Title: Uncharacterized protein (MDK), Gallus gallus

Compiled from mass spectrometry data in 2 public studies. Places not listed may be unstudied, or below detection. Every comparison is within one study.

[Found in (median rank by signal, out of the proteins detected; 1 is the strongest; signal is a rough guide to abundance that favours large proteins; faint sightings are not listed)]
* midbrain  no. 1900 of 5800 (1 study)

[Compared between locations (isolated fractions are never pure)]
* migrasomes (collagen) vs cell body [Gallus gallus embryo cells]: 5.6× higher (n=3)
* migrasomes (trypsin) vs cell body [Gallus gallus embryo cells]: 4× higher (n=2)